Title: Mus musculus Msl3 MSL complex subunit 3

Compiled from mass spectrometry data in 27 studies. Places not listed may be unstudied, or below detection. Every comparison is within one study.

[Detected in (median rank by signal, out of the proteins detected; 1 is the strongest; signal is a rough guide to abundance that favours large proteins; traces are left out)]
  ovary: no. 2100 of 7900 (1 study)
  bone marrow monocytes: no. 2500 of 4200 (1 study)
  Th17 cells: no. 3100 of 6000 (1 study)
  lung: no. 4100 of 9700 (1 study)
  B cells: no. 3700 of 7500 (1 study)
  IMG microglial cells: no. 3900 of 8300 (1 study)
  embryo head: no. 3700 of 7400 (1 study)
  embryonic stem cells: no. 3800 of 7200 (1 study)
  microglia: no. 3800 of 6000 (1 study)
  T cells: no. 4000 of 6100 (1 study)
  CD8+ T cells: no. 4400 of 7200 (2 studies, 4300 to 4600)
  Th2 cells: no. 4500 of 7200 (1 study)
  γδT17 cells: no. 4100 of 6100 (1 study)
  kidney: no. 4400 of 6800 (1 study)
  CD4+ T cells: no. 4800 of 7100 (1 study)
  glomeruli: no. 6300 of 9700 (1 study)

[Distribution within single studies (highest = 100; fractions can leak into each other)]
  fractions of neural stem cells: nucleus 100, whole 23, cytosol 11

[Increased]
  Ndufs4 knockout vs non-targeting control [allograft tumors of mouse melanoma cells grown in C57BL/6 mice]: 1.3x (n=4)
  cerulein-induced acute pancreatitis vs sham [pancreas of mice]: 1.6x (n=6)

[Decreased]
  LPS and IL-4 (24 h) vs naive [CD19+ B cells sorted from lymph nodes of adult C57BL/6 mice]: 2.1x (n=3)
  TLR9 ligand added vs none, in Rock1 knockout B cells stimulated with anti-IgM and anti-CD40 [splenic CD23+ B cells from mice, purified and stimulated in vitro]: 1.3x (n=4)
  anti-CD40 (40 h) vs naive [B cells purified from lymph nodes of adult C57BL/6 mice]: 15x (n=3)
  anti-CD40 + IL-4 (40 h) vs naive [B cells purified from lymph nodes of adult C57BL/6 mice]: 3.5x (n=3)
  anti-IgM (40 h) vs naive [B cells purified from lymph nodes of adult C57BL/6 mice]: 2.1x (n=3)
  anti-IgM + anti-CD40 (40 h) vs naive [B cells purified from lymph nodes of adult C57BL/6 mice]: 3.4x (n=3); this study has 2 more such comparisons
  leukemia with homozygous mutant IL7R vs control pro/pre-B cells [sorted CD45-intermediate B220-intermediate IgM-negative pro- and pre-B cell precursors from bone marrow of mice]: 1.5x (n=3)
  200 nM halofuginone (5 h) vs untreated, in eIF2α S/S cells [mouse embryonic fibroblasts with wild-type eIF2α (S/S)]: 1.3x (n=2)
  IgE and IL-4 vs untreated [cultured primary mouse mast cells]: 1.9x (n=4)
  IgE and IL-33 vs untreated [cultured primary mouse mast cells]: 1.6x (n=4)
  IL-4 and IL-33 vs untreated [cultured primary mouse mast cells]: 2.2x (n=4)
  IgE, IL-4 and IL-33 vs untreated [cultured primary mouse mast cells]: 3.8x (n=4)

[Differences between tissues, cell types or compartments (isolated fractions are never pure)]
  CD11b-high vs CD11b-low precursors, both from control mice [Mus musculus bone marrow monocytes]: 1.8x lower (n=4)
  nucleus vs whole cell input [mouse neural stem cells]: 4x higher (n=4)
  nucleus vs cytosol [mouse neural stem cells]: 9x higher (n=4)

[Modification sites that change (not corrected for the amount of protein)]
  S371 phosphorylation (Q9WVG9): JAK2 V617F vs wild-type JAK2, both untreated [mouse Ba/F3 pro-B cells expressing JAK2]: 2.9x lower (n=4)
  S403 phosphorylation (Q9WVG9): ruxolitinib and EPO vs EPO alone, wild-type JAK2 [mouse Ba/F3 pro-B cells expressing JAK2]: quantified only in WT RUX+EPO (n=4)
  S404 phosphorylation (Q9WVG9): insulin (100 nM, 10 min) vs no insulin, in control cells [mouse 3T3-L1 adipocytes differentiated in culture]: 2.2x lower (n=6)
  S404 phosphorylation (Q9WVG9): insulin (100 nM, 10 min) vs no insulin, in dexamethasone-treated cells [mouse 3T3-L1 adipocytes differentiated in culture]: 2.1x lower (n=4)
  S404 phosphorylation (Q9WVG9): insulin (100 nM, 10 min) vs no insulin, in TNF-treated cells [mouse 3T3-L1 adipocytes differentiated in culture]: 1.8x lower (n=4)
  S404 phosphorylation (Q9WVG9): insulin (100 nM, 10 min) vs no insulin, in MPQ-treated cells [mouse 3T3-L1 adipocytes differentiated in culture]: 2.2x lower (n=4)
  S404 phosphorylation (Q9WVG9): chronic insulin vs untreated, both insulin-stimulated [mouse 3T3-L1 adipocytes differentiated in culture]: 2.3x higher (n=4)
  S404 and/or T409 phosphorylation (Q9WVG9): 24 h of epiblast-like cell induction vs untreated [mouse embryonic stem cells (E14TG2a) differentiated towards epiblast-like cells]: 2.7x lower (n=4)
  T409 phosphorylation (Q9WVG9): insulin (100 nM, 10 min) vs no insulin, in control cells [mouse 3T3-L1 adipocytes differentiated in culture]: 3.1x higher (n=6)
  T409 phosphorylation (Q9WVG9): insulin (100 nM, 10 min) vs no insulin, in dexamethasone-treated cells [mouse 3T3-L1 adipocytes differentiated in culture]: 3.4x higher (n=4)
  T409 phosphorylation (Q9WVG9): insulin (100 nM, 10 min) vs no insulin, in MPQ-treated cells [mouse 3T3-L1 adipocytes differentiated in culture]: 3.2x higher (n=4)
  T409 phosphorylation (Q9WVG9): insulin (100 nM, 10 min) vs no insulin, in antimycin A-treated cells [mouse 3T3-L1 adipocytes differentiated in culture]: 3.4x higher (n=4)
  T409 phosphorylation (Q9WVG9): chronic insulin vs untreated, both insulin-stimulated [mouse 3T3-L1 adipocytes differentiated in culture]: 2.4x lower (n=4)
  T409 phosphorylation (Q9WVG9): etoposide (0.5 µM, 4 h) vs untreated [mouse embryonic stem cells grown in SILAC medium]: 1.5x higher (n=2)